# A0A3Q2HRV7 (Profilin) in Equus caballus

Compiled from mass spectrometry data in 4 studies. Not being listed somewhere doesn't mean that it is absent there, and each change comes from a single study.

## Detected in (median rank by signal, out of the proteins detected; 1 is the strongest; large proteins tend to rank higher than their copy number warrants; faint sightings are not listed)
  superficial digital flexor tendon — #92 of 4600 (1 study)
  common digital extensor tendon — #89 of 3800 (1 study)
  deep digital flexor tendon — #91 of 3900 (1 study)
  myofibroblasts — #140 of 3200 (1 study)
  articular cartilage — #180 of 3000 (1 study)
  dental pulp — #250 of 880 (1 study)